Title: BGLU4 – Beta-glucosidase 4 in Oryza sativa

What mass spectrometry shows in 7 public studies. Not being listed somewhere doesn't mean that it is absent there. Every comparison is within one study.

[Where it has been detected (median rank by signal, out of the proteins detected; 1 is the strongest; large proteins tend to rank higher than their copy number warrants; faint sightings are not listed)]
leaf (Oryza sativa with Magnaporthe oryzae) | #500 of 2300 (1 study)
seed | #1500 of 6000 (1 study)
leaf | #2900 of 7500 (5 studies, 1400 to 3700)
shoot | #2400 of 4300 (1 study)
shoot (Oryza sativa with Rhizoctonia solani) | #2500 of 4300 (1 study)
seedling | #2800 of 4200 (1 study)